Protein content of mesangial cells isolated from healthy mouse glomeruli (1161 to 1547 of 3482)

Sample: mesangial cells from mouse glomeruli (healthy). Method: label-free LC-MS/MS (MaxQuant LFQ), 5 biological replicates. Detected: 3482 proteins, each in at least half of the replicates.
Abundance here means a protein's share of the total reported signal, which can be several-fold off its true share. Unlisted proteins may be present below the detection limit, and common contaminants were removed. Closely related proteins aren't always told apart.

rank	gene	abundance (ppm)	seen in
1161	Atp6v1b2	81	5/5
1162	Hexa	81	5/5
1163	Npnt	80	5/5
1164	Polr2b	80	5/5
1165	Rap2a	80	5/5
1166	Ssr4	80	5/5
1167	Rps24	80	5/5
1168	Rpl29	80	5/5
1169	RTRAF	80	5/5
1170	Snx6	80	5/5
1171	Emc1	80	5/5
1172	Cd82	80	4/5
1173	Rtn1	80	4/5
1174	Cdc37	80	5/5
1175	Serbp1	79	5/5
1176	Ap2s1	79	5/5
1177	Comt	79	5/5
1178	Tmed7	79	5/5
1179	Slc25a1	78	5/5
1180	Sf3a2	78	5/5
1181	Myh11	78	4/5
1182	Afg3l2	78	5/5
1183	Ccdc47	78	5/5
1184	Prkag1	78	5/5
1185	Cops2	78	5/5
1186	Rcc1	78	5/5
1187	Ankfy1	78	5/5
1188	Septin5	77	5/5
1189	Eif3h	77	5/5
1190	Mmut	77	5/5
1191	Aldh7a1	77	5/5
1192	Mccc1	77	5/5
1193	Txnrd1	77	5/5
1194	Huwe1	77	5/5
1195	Clta	76	5/5
1196	Gnai3	76	5/5
1197	Igfbp7	76	5/5
1198	Farsa	76	5/5
1199	Mtrex	76	5/5
1200	Ifit1	76	5/5
1201	Klc1	76	5/5
1202	Hook3	76	5/5
1203	Qars1	76	5/5
1204	Rps6ka3	75	5/5
1205	Exoc3l4	75	5/5
1206	Arglu1	75	5/5
1207	G3bp1	75	5/5
1208	Rcn1	75	5/5
1209	Ppm1g	75	5/5
1210	Nap1l1	75	5/5
1211	Psmb5	75	5/5
1212	Slc25a35	75	5/5
1213	Cbx1	75	5/5
1214	Isg15	75	5/5
1215	Mccc2	75	5/5
1216	Ppt1	75	5/5
1217	Fgd5	75	5/5
1218	Smarca2	74	5/5
1219	Anxa4	74	5/5
1220	Dazap1	74	5/5
1221	Eif4g1	74	5/5
1222	Snx1	74	5/5
1223	Acsl1	74	5/5
1224	Rab12	74	5/5
1225	Sec11a	74	5/5
1226	Capn1	74	5/5
1227	Sumo2	73	5/5
1228	Sbf2	73	5/5
1229	Stt3b	73	5/5
1230	Cd151	73	5/5
1231	St13	73	5/5
1232	Ptpa	73	5/5
1233	Caskin2	73	5/5
1234	Sec22b	73	5/5
1235	Gsk3b	73	5/5
1236	Snrpb/Snrpn	73	5/5
1237	Lrrfip2	72	5/5
1238	Icam2	72	5/5
1239	Tacc1	72	5/5
1240	Rab8b	72	5/5
1241	Tmem201	72	5/5
1242	Ube2l3	72	5/5
1243	Dhrs1	72	5/5
1244	Cul3	72	5/5
1245	Pi4ka	71	5/5
1246	Sltm	71	5/5
1247	Cadm4	71	5/5
1248	Pald1	71	5/5
1249	Sardh	71	5/5
1250	Sri	71	5/5
1251	Mark2	71	5/5
1252	Vps26a	71	5/5
1253	Ppp1r18	71	5/5
1254	Cyb5r1	71	5/5
1255	Nup98	71	5/5
1256	H2-K1	70	5/5
1257	Map2k1	70	5/5
1258	Cul5	70	5/5
1259	Pcyt1a	70	5/5
1260	Acot7	70	5/5
1261	Myef2	70	5/5
1262	Ap1g1	70	5/5
1263	Stk24	70	5/5
1264	Plscr2	70	5/5
1265	Iqgap2	70	5/5
1266	Taf15	69	5/5
1267	Abcf1	69	5/5
1268	Rps15	69	5/5
1269	Crocc	69	5/5
1270	Enah	69	5/5
1271	Zmpste24	69	5/5
1272	Add3	69	5/5
1273	Lyn	69	5/5
1274	Sgpl1	69	5/5
1275	Slk	68	5/5
1276	Tpp1	68	5/5
1277	Mfsd10	68	5/5
1278	Ptk7	68	5/5
1279	Atic	68	5/5
1280	Eci2	68	5/5
1281	Psmb4	68	5/5
1282	Git1	68	5/5
1283	Metap2	68	5/5
1284	Pccb	68	5/5
1285	Jup	68	5/5
1286	Arhgef6	68	5/5
1287	Ppp1r7	68	5/5
1288	Csrp2	67	5/5
1289	Clasp2	67	5/5
1290	Glipr2	67	5/5
1291	Otub1	67	5/5
1292	Mat2a	67	5/5
1293	Eif4g2	67	5/5
1294	Aoc3	67	5/5
1295	Dnajc3	67	5/5
1296	Eif2s2	67	5/5
1297	Ppp1r12c	67	5/5
1298	Frk	67	5/5
1299	Stoml2	67	5/5
1300	Ptgr3	66	5/5
1301	Dpp3	66	5/5
1302	Cryz	66	5/5
1303	Hnrnph2	66	4/5
1304	Golgb1	66	5/5
1305	Iars1	66	5/5
1306	Irgm1	66	5/5
1307	Armc10	65	5/5
1308	Ermp1	65	5/5
1309	Mthfd1l	65	5/5
1310	Vps52	65	5/5
1311	Ddx42	65	5/5
1312	Yars1	65	5/5
1313	Rasa3	65	5/5
1314	Cask	65	5/5
1315	Ube2v1	65	5/5
1316	Hdgfl2	65	5/5
1317	Fis1	65	5/5
1318	Smarce1	64	5/5
1319	Aqp1	64	5/5
1320	Manf	64	5/5
1321	Ptpn9	64	5/5
1322	Magt1	64	5/5
1323	Gpx1	64	5/5
1324	Rnf213	64	4/5
1325	Ptpn13	64	5/5
1326	Mtnd5	64	5/5
1327	Itsn2	64	5/5
1328	Nme1	63	4/5
1329	Sar1a	63	5/5
1330	Cope	63	5/5
1331	Cox6c	63	5/5
1332	Aars1	63	5/5
1333	Asap1	63	5/5
1334	Stx4	62	5/5
1335	Wdr82	62	5/5
1336	Psme2	61	5/5
1337	Reep5	61	5/5
1338	Apool	61	5/5
1339	Sin3a	61	5/5
1340	Agk	61	5/5
1341	Nmt1	61	5/5
1342	Tars1	61	5/5
1343	Eps15	61	5/5
1344	Smu1	61	5/5
1345	Trnt1	60	5/5
1346	Eif5b	60	5/5
1347	Pgrmc2	60	5/5
1348	Tceal3/Tceal5	60	5/5
1349	Lrrc8c	60	5/5
1350	Tpd52l2	60	5/5
1351	Cryzl2	60	5/5
1352	Ldhd	60	5/5
1353	Bphl	60	5/5
1354	Tfam	60	5/5
1355	Psmd5	60	5/5
1356	Grb2	60	5/5
1357	Dynll1	60	5/5
1358	Etf1	60	5/5
1359	Ssr1	59	5/5
1360	Fubp3	59	5/5
1361	Dpm1	59	5/5
1362	Ptpn23	59	5/5
1363	Serping1	59	5/5
1364	Rigi	59	5/5
1365	Snap23	59	5/5
1366	Tmtc3	59	5/5
1367	Arhgef1	59	5/5
1368	Grhpr	59	5/5
1369	Psmb3	59	5/5
1370	Gmfb	59	5/5
1371	Eif4b	58	5/5
1372	Mars1	58	5/5
1373	Rangap1	58	5/5
1374	Qki	58	5/5
1375	Preb	58	5/5
1376	Oxsr1	58	5/5
1377	Ddah1	58	5/5
1378	Arfip1	58	5/5
1379	Mogs	58	5/5
1380	Blvrb	58	5/5
1381	Actr1b	58	5/5
1382	Bzw1	58	5/5
1383	Snx18	58	5/5
1384	Nr2f2	58	5/5
1385	Eif3f	57	5/5
1386	Usp39	57	5/5
1387	Hibadh	57	5/5
1388	Slc25a10	57	5/5
1389	Aldh3b1	57	5/5
1390	Hras	57	5/5
1391	Psma2	57	5/5
1392	Dock10	57	5/5
1393	Nxf1	57	5/5
1394	Cdc42bpa	57	5/5
1395	Cox5b	57	5/5
1396	Ncbp1	57	5/5
1397	Akr7a2	57	5/5
1398	Cpsf6	57	5/5
1399	Srrm1	57	5/5
1400	Ecpas	57	5/5
1401	Blvra	57	5/5
1402	Nt5c	57	4/5
1403	Gnao1	56	5/5
1404	Ndufa12	56	5/5
1405	Hnrnpa3	56	3/5
1406	Srrm2	56	5/5
1407	Pbrm1	56	5/5
1408	Sart1	56	5/5
1409	Snu13	56	5/5
1410	Cd81	56	5/5
1411	Vps45	56	5/5
1412	Cnpy4	55	5/5
1413	Cops4	55	5/5
1414	Brd4	55	5/5
1415	Thoc2	55	5/5
1416	Ahcyl2	55	5/5
1417	Colgalt1	55	5/5
1418	Psmd4	55	5/5
1419	Faf2	55	5/5
1420	Usp14	55	5/5
1421	Serpinb9	55	5/5
1422	Slc25a13	55	5/5
1423	Crat	55	5/5
1424	Pvalb	55	5/5
1425	Hnrnpdl	54	5/5
1426	Pmm2	54	5/5
1427	Dctn4	54	5/5
1428	Itsn1	54	5/5
1429	Ddx19a	54	5/5
1430	Tbl1x	54	5/5
1431	Srprb/Tf	54	5/5
1432	Chmp4b	54	5/5
1433	Atad3a	54	5/5
1434	Xpc	54	5/5
1435	Ncln	54	5/5
1436	Anp32e	54	5/5
1437	Psmb6	54	5/5
1438	Abca9	54	5/5
1439	Atp13a1	54	5/5
1440	Ebp	54	5/5
1441	Ndufs5	54	5/5
1442	Ncoa5	54	5/5
1443	Ces1f	53	5/5
1444	Psmb2	53	5/5
1445	Exoc7	53	5/5
1446	Tcea1	53	5/5
1447	Ociad1	53	5/5
1448	Rab5a	53	5/5
1449	Coro7	53	5/5
1450	Ppa2	53	5/5
1451	Rftn1	53	5/5
1452	Bckdha	53	5/5
1453	Npr1	53	5/5
1454	Akap8	53	5/5
1455	Pcdh12	53	5/5
1456	Arf5	53	4/5
1457	Bpnt1	53	5/5
1458	Abcb7	53	5/5
1459	Eif2a	53	5/5
1460	Pcna	53	5/5
1461	Sars1	53	5/5
1462	Scamp3	53	5/5
1463	Psmd7	52	5/5
1464	Plpbp	52	5/5
1465	Cggbp1	52	4/5
1466	Kpna3	52	5/5
1467	Timm50	52	5/5
1468	Plaa	52	5/5
1469	Mtx1	52	5/5
1470	Cltb	52	5/5
1471	Lcp1	51	5/5
1472	Nudc	51	5/5
1473	Ndufs7	51	5/5
1474	Uqcrb	51	5/5
1475	Strn	51	5/5
1476	Eif1a	51	4/5
1477	Nfs1	51	5/5
1478	Phf2	51	5/5
1479	Zfr	51	5/5
1480	Cmpk2	51	5/5
1481	Fech	51	5/5
1482	Numb	51	5/5
1483	Wdr48	51	5/5
1484	Svil	51	5/5
1485	Limd1	51	5/5
1486	Get3	51	5/5
1487	Zc3h18	51	5/5
1488	Chchd6	51	5/5
1489	P2rx4	51	5/5
1490	Csnk1a1	51	5/5
1491	Xrn2	51	5/5
1492	Pcdh1	51	5/5
1493	Slc3a2	51	5/5
1494	Golga3	50	5/5
1495	Pabpn1	50	5/5
1496	Col4a4	50	5/5
1497	Ipo5	50	5/5
1498	Rsl1d1	50	5/5
1499	Ppid	50	5/5
1500	Mpp2	50	5/5
1501	Eif3g	50	5/5
1502	Trip10	50	5/5
1503	Map3k20	50	5/5
1504	Pdhx	50	5/5
1505	Golga2	50	5/5
1506	Ranbp1	49	5/5
1507	Vps4b	49	5/5
1508	Cast	49	5/5
1509	Camk2d	49	4/5
1510	Scfd1	49	5/5
1511	Hars1	49	5/5
1512	Elmo2	49	5/5
1513	Atp5mf	49	5/5
1514	Tomm40	49	5/5
1515	Ugt3a2	48	5/5
1516	Hgs	48	5/5
1517	Gbp2	48	5/5
1518	Gstt1	48	5/5
1519	Tanc1	48	5/5
1520	Mpst	48	5/5
1521	Scamp1	48	5/5
1522	Lemd2	48	5/5
1523	Galnt2	48	5/5
1524	Hmox2	48	5/5
1525	Bclaf1	48	5/5
1526	Ints7	48	5/5
1527	Basp1	48	5/5
1528	Iigp1	48	5/5
1529	Dync1li2	48	5/5
1530	Dad1	48	5/5
1531	Atad1	48	5/5
1532	Alcam	48	5/5
1533	Nub1	48	5/5
1534	Exoc4	48	5/5
1535	Mtch1	48	5/5
1536	Lars1	48	5/5
1537	Nptn	48	5/5
1538	Yes1	47	5/5
1539	Rnpep	47	5/5
1540	Mapk14	47	5/5
1541	Ist1	47	5/5
1542	Trip12	47	5/5
1543	Pgm1	47	5/5
1544	Lrrc47	47	5/5
1545	Gps1	47	5/5
1546	Sfxn1	47	5/5
1547	Sec62	47	5/5